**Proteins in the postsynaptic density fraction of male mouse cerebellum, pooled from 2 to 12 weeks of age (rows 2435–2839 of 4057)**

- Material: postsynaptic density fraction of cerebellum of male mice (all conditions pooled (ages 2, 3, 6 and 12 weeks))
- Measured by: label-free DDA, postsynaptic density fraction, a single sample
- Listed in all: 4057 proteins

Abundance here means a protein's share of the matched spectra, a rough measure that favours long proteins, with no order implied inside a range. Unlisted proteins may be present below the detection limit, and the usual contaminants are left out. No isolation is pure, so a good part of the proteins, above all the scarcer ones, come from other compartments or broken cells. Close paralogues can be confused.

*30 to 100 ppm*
10119859 (Ras homolog); 10181166 (SWI/SNF-related matrix-associated actin-dependent regulator of chromatin subfamily E member 1); 1039748586 (alpha-globin transcription factor CP2 isoform X1); 1039752650 (band 4.1-like protein 3 isoform X26); 1039771740 (solute carrier family 25 member 40 isoform X1); 1039774205 (catenin alpha-2 isoform X1); 1039775469 (coatomer subunit gamma-2 isoform X1); 1039790226 (anoctamin-8 isoform X1); 1039793475 (dedicator of cytokinesis protein 6 isoform X1); 106507168 (ras-related protein Rab-12); 108773813 (nuclear pore complex protein Nup85); 108860950 (Ras-related GTP-binding protein D); 109659843 (guanylate cyclase soluble subunit alpha-2); 1098561 (inositol polyphosphate 1-phosphatase); 110347562 (cadherin-6 preproprotein); 112181302 (rab-like protein 6); 112363094 (netrin-1 precursor); 113930737 (peroxisomal biogenesis factor 5 isoform 1); 114050895 (cadherin EGF LAG seven-pass G-type receptor 2 isoform 1 precursor); 114158672 (nischarin); 114158691 (COP9 signalosome complex subunit 8); 114158695 (cytosolic carboxypeptidase 1 isoform 1); 114326466 (ferritin light chain 1); 114687888 (cadherin-11 preproprotein); 116517336 (four and a half LIM domains protein 1 isoform 2); 117414174 (sodium channel protein type 8 subunit alpha isoform 1); 1209637 (holocytochrome c-type synthetase); 12230430 (Poly(rC)-binding protein 4).
123785178 (Uncharacterized protein C7orf43 homolog); 124249066 (putative RNA-binding protein 15); 124430514 (probable ATP-dependent RNA helicase DDX23); 124486662 (vacuolar protein sorting-associated protein 51 homolog); 124486747 (glycogen debranching enzyme); 124486829 (rho guanine nucleotide exchange factor 26); 124487181 (phosphofurin acidic cluster sorting protein 2 isoform 2); 126506316 (junctional protein associated with coronary artery disease); 127798626 (Acetyl-Coenzyme A acetyltransferase 2); 12833659 (unnamed protein product); 12834933 (unnamed protein product); 12836661 (unnamed protein product); 12836691 (unnamed protein product); 12841973 (unnamed protein product); 12842535 (unnamed protein product); 12845809 (unnamed protein product); 12849244 (unnamed protein product); 12850405 (unnamed protein product); 12850553 (unnamed protein product); 12852181 (unnamed protein product); 12856302 (unnamed protein product); 12859600 (unnamed protein product); 12963557 (DNA methyltransferase 1-associated protein 1); 12963603 (NADH dehydrogenase [ubiquinone] 1 alpha subcomplex assembly factor 3); 12963737 (exportin-2); 12963791 (retinol dehydrogenase 14); 13097426 (Tryptophanyl-tRNA synthetase); 13324684 (protein transport protein Sec61 subunit beta).
13384682 (39S ribosomal protein L54, mitochondrial precursor); 13384734 (coiled-coil-helix-coiled-coil-helix domain-containing protein 1); 13384870 (transmembrane protein 126A); 13384894 (28S ribosomal protein S14, mitochondrial); 13385268 (cytochrome b5); 13385578 (28S ribosomal protein S24, mitochondrial precursor); 13385854 (peptidyl-prolyl cis-trans isomerase D); 13386106 (cleavage and polyadenylation specificity factor subunit 5); 134053919 (leucine zipper protein 2 precursor); 13507648 (mesoderm development candidate 1); 13878227 (WD repeat-containing protein 6); 13937395 (serrate RNA effector molecule homolog isoform 1); 140972309 (NADH dehydrogenase [ubiquinone] flavoprotein 3, mitochondrial isoform 1); 144922627 (nuclear cap-binding protein subunit 1); 146325819 (Protein Wiz); 14764438 (F-box/WD40 repeat-containing protein HOS); 147647674 (Kinase suppressor of Ras 2); 148664808 (TNF receptor-associated protein 1, partial); 148666550 (ubiquitin specific peptidase 39, isoform CRA_b); 148666746 (mCG130514, isoform CRA_b); 148667150 (zinc finger protein 422, isoform CRA_b, partial); 148667367 (COP9 (constitutive photomorphogenic) homolog, subunit 7a (Arabidopsis thaliana), isoform CRA_b, partial); 148669291 (cDNA sequence BC034204, isoform CRA_a, partial); 148670383 (transmembrane protein with EGF-like and two follistatin-like domains 1, isoform CRA_b, partial); 148671544 (human immunodeficiency virus type I enhancer binding protein 2); 148671648 (methylenetetrahydrofolate dehydrogenase (NADP+ dependent) 1-like, isoform CRA_a, partial); 148672194 (spermatogenesis associated, serine-rich 2, isoform CRA_a, partial); 148672870 (mCG115207, partial).
148674298 (catenin, beta like 1); 148676336 (potassium channel, subfamily T, member 1); 148676517 (RIKEN cDNA 5730472N09, isoform CRA_c, partial); 148676589 (mCG141173, isoform CRA_a); 148677027 (EPM2A (laforin) interacting protein 1, isoform CRA_b); 148677853 (Treacher Collins Franceschetti syndrome 1, homolog, isoform CRA_c); 148679073 (mCG14322, isoform CRA_b, partial); 148679582 (telomeric repeat binding factor 2, interacting protein, isoform CRA_b, partial); 148680967 (Tnf receptor associated factor 4, isoform CRA_b, partial); 148681213 (chaperone, ABC1 activity of bc1 complex like (S. pombe), partial); 148682476 (protein tyrosine phosphatase 4a1, isoform CRA_b, partial); 148682490 (RAB23, member RAS oncogene family, isoform CRA_b, partial); 148683895 (CUE domain containing 1); 148683910 (A kinase (PRKA) anchor protein 1, isoform CRA_b); 148685719 (bromodomain and WD repeat domain containing 2, isoform CRA_b); 148686390 (3-hydroxy-3-methylglutaryl-Coenzyme A synthase 1, isoform CRA_b, partial); 148687001 (stonin 2, isoform CRA_b, partial); 148687294 (RIKEN cDNA 6430598A04, isoform CRA_a, partial); 148688054 (Unc-51 like kinase 1 (C. elegans), isoform CRA_a, partial); 148689290 (CaM kinase-like vesicle-associated, partial); 148689497; 148690000 (trafficking protein particle complex 5, partial); 148690841 (Harvey rat sarcoma oncogene, subgroup R, partial); 148691046 (mCG14669, isoform CRA_b, partial); 148693971 (c-src tyrosine kinase, isoform CRA_a, partial); 148694262 (RIKEN cDNA B230380D07, isoform CRA_d, partial); 148694630 (mCG10155, isoform CRA_d, partial); 148694814 (mCG15924, isoform CRA_i, partial).
148695071 (serine/threonine kinase 39, STE20/SPS1 homolog (yeast), isoform CRA_a, partial); 148695611 (zinc finger protein 289, isoform CRA_b); 148695801 (paired box gene 6, isoform CRA_d, partial); 148695946 (sprouty protein with EVH-1 domain 1, related sequence); 148696861 (coatomer protein complex, subunit epsilon, isoform CRA_a); 148698122 (solute carrier family 9 (sodium/hydrogen exchanger), member 1, isoform CRA_a, partial); 148698133 (AT hook, DNA binding motif, containing 1, isoform CRA_b, partial); 148698222 (taxilin alpha, isoform CRA_c, partial); 148698677 (NOL1/NOP2/Sun domain family, member 4, partial); 148702316 (mitogen activated protein kinase kinase kinase 3, isoform CRA_b, partial); 148703022 (translocation protein 1, isoform CRA_a); 148704495 (fucosyltransferase 8, isoform CRA_b, partial); 148704677 (mCG7611, isoform CRA_a, partial); 148704937 (synaptophysin-like protein, isoform CRA_b, partial); 148705408 (nuclear receptor binding protein, isoform CRA_b, partial); 148705433 (mitochondrial ribosomal protein L33, isoform CRA_b, partial); 148705521 (Huntington disease gene homolog, isoform CRA_b, partial); 148705649 (CD38 antigen); 148709120 (RIKEN cDNA 1110007C09, isoform CRA_b, partial); 148709214 (synuclein, beta, isoform CRA_a); 148709277 (RIKEN cDNA B230219D22, partial); 148710204 (solute carrier family 9 (sodium/hydrogen exchanger), isoform 6, isoform CRA_b, partial); 150010629 (adherens junction-associated protein 1); 15029877 (Ncald protein); 150382601 (Evolutionarily conserved signaling intermediate in Toll pathway, mitochondrial); 153791220 (ATPase family AAA domain-containing protein 2B); 153791304 (proline-rich protein 12); 15489103 (PCTAIRE-motif protein kinase 1).
156231054 (nuclear envelope pore membrane protein POM 121); 157909807 (contactin-4 isoform 1 precursor); 15808988 (eukaryotic translation initiation factor 4H isoform 1); 158533976 (FAS-associated factor 2); 160298213 (glutathione reductase, mitochondrial precursor); 160333193 (enoyl-CoA delta isomerase 2, mitochondrial isoform a); 160333312 (serine/threonine-protein kinase SIK3); 160333840 (signal recognition particle 19 kDa protein); 160420333 (SPRY domain-containing protein 3); 161353515 (ran-binding protein 9); 16716475 (ATP-dependent RNA helicase DDX50); 167234372 (eukaryotic translation initiation factor 4B); 167234392 (CLIP-associating protein 2 isoform c); 16877511 (Anpep protein); 171846249 (mitogen-activated protein kinase kinase kinase 5); 18202239 (Calpain small subunit 1); 18307767 (GH regulated TBC protein-1); 18314535 (Methylmalonic aciduria (cobalamin deficiency) type A); 18654142 (ribonucleoprotein); 188036156 (Chain A, Crystal Structure Of 5-Aminolevulinic Acid Dehydratase (Alad) From Mus Musculus); 188219653 (protein FAM184B); 189458829 (H(+)/Cl(-) exchange transporter 3 isoform b); 19073383 (laminet-2B); 192764312 (betaCstF-64 variant 3); 192941 (delta-transcription factor); 19527240 (TBC1 domain family member 10A); 197333710 (PI-PLC X domain-containing protein 2); 198278553 (myosin regulatory light polypeptide 9).
20070420 (ES1 protein homolog, mitochondrial precursor); 20071098 (BCL2-like 13 (apoptosis facilitator)); 21312430 (uncharacterized aarF domain-containing protein kinase 1 precursor); 21312460 (uncharacterized protein C10orf35 homolog); 21312758 (serine/threonine-protein phosphatase 6 catalytic subunit); 21312784 (peptidyl-prolyl cis-trans isomerase-like 1); 21312800 (plasminogen receptor (KT)); 21312948 (39S ribosomal protein L32, mitochondrial); 21313410 (transmembrane protein 50B); 21426847 (astrocytic phosphoprotein PEA-15 isoform 2); 21450635 (small membrane A-kinase anchor protein); 21539587 (NADH dehydrogenase [ubiquinone] 1 alpha subcomplex subunit 3); 21539655 (pre-mRNA-processing factor 6); 21624617 (NADH dehydrogenase [ubiquinone] 1 alpha subcomplex assembly factor 4); 21699066 (DCC-interacting protein 13-alpha); 21703344 (GTP-binding protein SAR1a); 21703762 (eukaryotic translation initiation factor 3 subunit M); 21703784 (BAG family molecular chaperone regulator 2); 21704042 (cleavage stimulation factor subunit 3 isoform 1); 21704124 (RNA-binding protein 10 isoform 1); 21729749 (DNA polymerase beta); 219519411 (Cox18 protein); 21961351 (Epb4.1l1 protein); 22122445 (parafibromin); 22122503 (pleckstrin homology domain-containing family H member 3 precursor); 224994271 (F-BAR domain only protein 2); 225543552 (protein FRG1); 225703058 (activating signal cointegrator 1 complex subunit 3).
226437587 (collagen alpha-2(IV) chain precursor); 226958589 (DNA-directed RNA polymerase II subunit RPB2); 227499238 (hydroxyacylglutathione hydrolase, mitochondrial isoform 1 precursor); 22779864 (cdc42 effector protein 2); 22779924 (splicing factor 45); 227908803 (nodal modulator 1 precursor); 22902383 (Rraga protein, partial); 23346437 (splicing factor 3B subunit 4); 23943844 (opalin); 23956166 (luc7-like protein 3); 239937489 (E3 ubiquitin-protein ligase TRIM32); 241982745 (protein Niban); 244789999 (3-mercaptopyruvate sulfurtransferase); 244791232 (MICOS complex subunit Mic10); 24586704 (Developmentally regulated GTP binding protein 1); 254553481 (exostosin-like 2 isoform a); 254587960 (serine/threonine-protein phosphatase PGAM5, mitochondrial isoform 2); 254939518 (prolyl endopeptidase-like isoform a); 256220343 (dehydrogenase/reductase SDR family member 4 isoform 1); 257196228 (amine oxidase [flavin-containing] B); 257196267 (spindle and centriole-associated protein 1); 26006861 (pyridoxal kinase); 260099684 (pogo transposable element with ZNF domain isoform 1); 261278094 (hyperpolarization-activated cation channel 2); 262050625 (translocon-associated protein subunit delta isoform 1 precursor); 26325880 (unnamed protein product); 26329665 (unnamed protein product); 26333365 (unnamed protein product).
26333963 (unnamed protein product); 26337783 (unnamed protein product); 26337877 (unnamed protein product); 26338349 (unnamed protein product); 26339454 (unnamed protein product); 26346961 (unnamed protein product); 26347615 (unnamed protein product); 26350839 (unnamed protein product); 26351727 (unnamed protein product); 26352880 (unnamed protein product); 26353102 (unnamed protein product); 26354406 (unnamed protein product); 264681550 (WD repeat-containing protein 26); 269784687 (mitochondrial 2-oxodicarboxylate carrier isoform 1); 269973846 (ephrin type-B receptor 1 isoform 1 precursor); 270483722 (uncharacterized protein KIAA1107 isoform 1); 27229052 (Golgi to ER traffic protein 4 homolog isoform 1); 27597069 (protein prune homolog); 27754054 (dephospho-CoA kinase domain-containing protein); 27754130 (prostamide/prostaglandin F synthase); 2801793 (putative membrane associated progesterone receptor component); 28204938 (Solute carrier family 20, member 2); 28269695 (carbonic anhydrase 7 isoform a); 28316794 (repressor of yield of DENV protein homolog); 28972031 (mKIAA0010 protein); 28972067 (mKIAA0099 protein); 28972131 (mKIAA0285 protein); 28972437 (mKIAA0851 protein).
28972830 (mKIAA1747 protein); 28972858 (mKIAA1850 protein); 29244340 (fibroblast growth factor receptor substrate 2); 292630942 (Nesprin-1); 295390633 (aspartyl/asparaginyl beta-hydroxylase isoform 10); 2982746; 29893569 (eukaryotic translation initiation factor 5); 302393808 (Sodium- and chloride-dependent glycine transporter 1); 30424655 (ras-related protein Rab-6B); 30520199 (serine/threonine-protein kinase 32A); 30725780 (protein MAL2); 31543971 (synaptobrevin homolog YKT6); 31560022 (glycogen [starch] synthase, muscle); 318067976 (transmembrane protein 200B); 31982028 (ras suppressor protein 1); 32401429 (putative polypeptide N-acetylgalactosaminyltransferase-like protein 3); 33112062 (cadherin 7 precursor); 33146398 (voltage-dependent calcium channel beta1 subunit); 33468857 (histidine triad nucleotide-binding protein 1); 33563284 (COP9 signalosome complex subunit 6); 33859809 (fibrinogen beta chain preproprotein); 34147169 (zinc finger protein 598); 34328322 (sodium-coupled neutral amino acid transporter 3); 34734056 (tyrosine-protein kinase HCK isoform p59Hck); 356640231 (synaptotagmin-1 isoform 2); 363989837 (armadillo repeat-containing X-linked protein 4); 37360004 (mKIAA0601 protein); 37360208 (mKIAA1048 protein).
37360236 (mKIAA1089 protein); 37574048 (cytochrome b-c1 complex subunit 9); 40737976 (voltage-gated calcium channel alpha2-delta2 subunit); 409264681 (sortilin isoform 1 precursor); 410812207 (death-associated protein kinase 3 isoform a); 41281697 (coronin-6 isoform A); 4322306 (ponsin-2); 451805038 (vacuolar protein sorting-associated protein 13D isoform 1); 46402235 (general transcription factor 3C polypeptide 1); 46877048 (synaptogyrin-1 isoform 1a); 47606060 (Ragulator complex protein LAMTOR5); 50510417 (mKIAA0217 protein); 50510675 (mKIAA0866 protein); 50510901 (mKIAA1363 protein); 51921297 (rRNA/tRNA 2'-O-methyltransferase fibrillarin-like protein 1); 55742803 (N-alpha-acetyltransferase 25, NatB auxiliary subunit); 568912862 (carnitine O-acetyltransferase isoform X1); 568920357 (proteasomal ubiquitin receptor ADRM1 isoform X1); 568924627 (netrin-G1 isoform X1); 568932664 (small nuclear ribonucleoprotein F); 568936154 (protein transport protein Sec31A isoform X1); 568936996 (calcium/calmodulin-dependent protein kinase kinase 2 isoform X1); 568940043 (transformer-2 protein homolog alpha isoform X1); 568941578 (IQ motif and SEC7 domain-containing protein 1 isoform X6); 568941833 (prickle-like protein 2 isoform X1); 568945295 (CCR4-NOT transcription complex subunit 3 isoform X1); 568946342 (alpha-actinin-4 isoform X4); 568946527 (charged multivesicular body protein 2a isoform X1).
568947829 (SH3 and multiple ankyrin repeat domains protein 1 isoform X2); 568949747 (myc-associated zinc finger protein isoform X1); 568951027 (CDP-diacylglycerol--inositol 3-phosphatidyltransferase isoform X1); 568951714 (synaptotagmin-like protein 2 isoform X1); 568955987 (voltage-dependent P/Q-type calcium channel subunit alpha-1A isoform X14); 568956467 (telomeric repeat-binding factor 2 isoform X1); 568959713 (opioid-binding protein/cell adhesion molecule isoform X2); 568960863 (solute carrier family 25 member 36 isoform X1); 568962960 (inosine-5'-monophosphate dehydrogenase 2 isoform X1); 568964662 (pleckstrin homology domain-containing family G member 1 isoform X1); 568965099 (protein-L-isoaspartate(D-aspartate) O-methyltransferase isoform X1); 568966837 (methyl-CpG-binding domain protein 3 isoform X1); 568975033 (formin-like protein 1 isoform X1); 568976002 (dual specificity protein phosphatase 3 isoform X1); 568977656 (arf-GAP with SH3 domain, ANK repeat and PH domain-containing protein 2 isoform X1); 568980259 (RNA-binding protein 25 isoform X1); 568995267 (zinc finger protein 148 isoform X1); 568995752 (activated CDC42 kinase 1 isoform X1); 568998771 (runt-related transcription factor 2 isoform X4); 568999945 (vacuolar protein sorting-associated protein 52 homolog isoform X1); 569001869 (MAM domain-containing glycosylphosphatidylinositol anchor protein 1 isoform X1); 569002902 (synaptopodin isoform X1); 569008842 (GRIP1-associated protein 1 isoform X1); 569009091 (regulator of nonsense transcripts 3B isoform X1); 5725305 (unnamed protein product); 575771860 (suppressor of tumorigenicity 7 protein isoform 3); 58037369 (nucleoporin GLE1); 58037519 (trafficking protein particle complex subunit 6B isoform 1).
597517934 (DNA-directed RNA polymerase II subunit RPB1); 59858537 (XK-related protein 7); 60359940 (mKIAA1342 protein); 60359986 (mKIAA4106 protein); 60360532 (mKIAA4128 protein); 60360638 (mKIAA4241 protein); 66392160 (vacuolar protein sorting-associated protein 13A); 6678349 (nucleolysin TIAR); 6678437 (translationally-controlled tumor protein); 6678493 (ubiquitin carboxyl-terminal hydrolase 10 isoform 1); 6678495 (mitochondrial uncoupling protein 3); 6679082 (glycylpeptide N-tetradecanoyltransferase 1); 66792806 (AFG3-like protein 1); 6679543 (pleiotrophin precursor); 6679803 (peptidyl-prolyl cis-trans isomerase FKBP1A isoform 1); 6679901 (gamma-aminobutyric acid receptor subunit alpha-2 precursor); 6680690 (thioredoxin-dependent peroxide reductase, mitochondrial precursor); 6680840 (calumenin isoform 1 precursor); 6753116 (rho-related GTP-binding protein RhoN precursor); 6754954 (sequestosome-1 isoform 1); 6755084 (protein kinase C epsilon type); 6755228 (tyrosine-protein phosphatase non-receptor type 11 isoform a); 6755342 (mRNA-capping enzyme isoform 1); 6755442 (syndecan-4 precursor); 6755566 (Na(+)/H(+) exchange regulatory cofactor NHE-RF1); 68448515 (cell division cycle protein 16 homolog); 6996917 (glucose-6-phosphate 1-dehydrogenase X); 71892418 (protein sprouty homolog 3).
7304971 (COP9 signalosome complex subunit 5 isoform 1); 7305103 (probable G-protein coupled receptor 162); 7305307 (protein NDRG3 isoform 2); 7305485 (endophilin-A2 isoform 1); 73622267 (methylcrotonoyl-CoA carboxylase beta chain, mitochondrial); 74150930 (unnamed protein product); 74152158 (unnamed protein product); 74179167 (unnamed protein product); 74188559 (unnamed protein product); 74190898 (unnamed protein product); 74198637 (unnamed protein product); 7549750 (cadherin-20 precursor); 755491662 (RB1-inducible coiled-coil protein 1 isoform X1); 755497775 (GTPase-activating protein and VPS9 domain-containing protein 1 isoform X1); 755499339 (FERM domain-containing protein 5 isoform X1); 755502295 (sterile alpha motif domain-containing protein 10 isoform X1); 755507695 (microtubule-actin cross-linking factor 1 isoform X7); 755520127 (echinoderm microtubule-associated protein-like 2 isoform X1); 755529703 (disintegrin and metalloproteinase domain-containing protein 10 isoform X1); 755537437 (hepatocyte growth factor-regulated tyrosine kinase substrate isoform X1); 755545393 (terminal uridylyltransferase 7 isoform X1); 755551157 (poly(rC)-binding protein 2 isoform X4); 755562781 (peptidyl-prolyl cis-trans isomerase FKBP2 isoform X1); 755566491 (leucine-rich repeat and calponin homology domain-containing protein 2 isoform X1); 76780227 (Discs, large homolog-associated protein 4 (Drosophila)); 78771620 (transmembrane and coiled-coil domains protein 3 isoform a); 7949027 (dnaJ homolog subfamily C member 5); 83921605 (mitochondrial import receptor subunit TOM40B).
8567358 (guanylate cyclase soluble subunit beta-1 isoform 1); 85701756 (brefeldin A-inhibited guanine nucleotide-exchange protein 3); 85701893 (glucose-fructose oxidoreductase domain-containing protein 1 precursor); 85986577 (plastin-1); 86198316 (protein disulfide-isomerase A4 precursor); 886895 (phosphoprotein phosphatase); 893548269 (protein kinase C delta type isoform 1); 93102411 (galactocerebrosidase precursor); 94681061 (5'-AMP-activated protein kinase catalytic subunit alpha-1); 9506945 (polyadenylate-binding protein 2); 95113671 (mitochondrial-processing peptidase subunit beta precursor); 9790115 (neuronal calcium sensor 1); 9790259 (programmed cell death protein 5).